Zymomonas mobilis GTPase Obg (obg)

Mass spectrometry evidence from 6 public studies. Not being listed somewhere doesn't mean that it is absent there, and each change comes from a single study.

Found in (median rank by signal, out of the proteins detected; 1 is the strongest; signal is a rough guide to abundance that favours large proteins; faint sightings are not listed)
cultured cells  rank 480 of 1500 (6 studies, 340 to 780)

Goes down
ammonium-limited shift to N2 fixation (2 h) vs ammonium-replete control at 2 h — anaerobic minimal-medium cultures of Zymomonas mobilis ZM4 grown on glucose — 1.7-fold (n=2)
6 h vs first sample during ammonium-limited shift to N2 fixation — anaerobic minimal-medium cultures of Zymomonas mobilis ZM4 grown on glucose — 2.5-fold (n=3)
0.15 M isobutanol vs untreated minimal medium — Zymomonas mobilis ZM4 cultures grown anaerobically — 1.7-fold (n=4)